Title: Anti-ISG15 immunoprecipitates from wild-type versus UBE2L6 (UBC8)-knockout MDA-MB-231 cells

UBE2L6, also called UBC8, is the E2 enzyme that transfers the ubiquitin-like protein ISG15 onto substrates. Without it, ISG15 remains free and is not conjugated. Anti-ISG15 immunoprecipitates from untreated wild-type MDA-MB-231 breast cancer cells were compared with those from UBE2L6 knockout cells, so proteins enriched in wild type should mostly reflect conjugation-dependent capture.

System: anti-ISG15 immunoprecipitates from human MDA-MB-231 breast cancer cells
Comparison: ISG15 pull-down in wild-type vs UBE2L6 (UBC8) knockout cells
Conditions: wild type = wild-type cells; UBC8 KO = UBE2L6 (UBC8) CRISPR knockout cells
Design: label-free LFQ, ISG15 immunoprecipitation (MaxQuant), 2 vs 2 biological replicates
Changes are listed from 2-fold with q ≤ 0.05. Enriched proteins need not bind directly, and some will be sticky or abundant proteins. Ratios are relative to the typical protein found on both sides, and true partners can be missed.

Of 396 proteins tested, 26 were enriched.

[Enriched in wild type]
ACLY: 83x, q=0.0002; LDHA: 29x, q=0.001; TKT: 28x, q=0.008; ALDOA: 21x, q=0.007; PGK1: 10x, q=0.008; ENO1: 9.3x, q=0.03; FASN: 6.4x, q=0.03; TGM2: 4.8x, q=0.03; SND1: 4.7x, q=0.04.

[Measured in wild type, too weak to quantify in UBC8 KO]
NAMPT: 2/2 replicates; GPI: 2/2 replicates; UBE2L6: 2/2 replicates; UGP2: 2/2 replicates; TCP1: 2/2 replicates; CCT2: 2/2 replicates; TXNRD1: 2/2 replicates; MYOF: 2/2 replicates; PGM1: 2/2 replicates; EIF2S1: 2/2 replicates; DNAJB1: 2/2 replicates; DPYSL2: 2/2 replicates; NAP1L1: 2/2 replicates; EEF1G: 2/2 replicates; TARS1: 2/2 replicates; SNRPD3: 2/2 replicates; CCT4: 2/2 replicates.

Enzymes of glucose and lipid metabolism dominate, including ATP-citrate synthase, fatty acid synthase, transketolase, LDHA, ALDOA, PGK1 and enolase. The chaperonin subunits TCP1 and CCT2 also stand out. UBE2L6 itself was not detected in the knockout pull-downs, in keeping with its loss.